**gfcC (Uncharacterized protein GfcC), Escherichia coli**

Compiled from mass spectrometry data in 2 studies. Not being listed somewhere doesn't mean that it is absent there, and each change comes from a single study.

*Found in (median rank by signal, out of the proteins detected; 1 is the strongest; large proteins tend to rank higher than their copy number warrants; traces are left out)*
* biofilm — rank 1600 of 2500 (1 study)

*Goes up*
* EPEC-1 infection (2 h) vs uninfected, in human SNU-C5 colorectal cancer cells: 26× (n=2)
* EPEC-2 infection (2 h) vs uninfected, in human SNU-C5 colorectal cancer cells: 20× (n=2)
* EPEC-1 TirAA infection (2 h) vs uninfected, in human SNU-C5 colorectal cancer cells: 30× (n=2)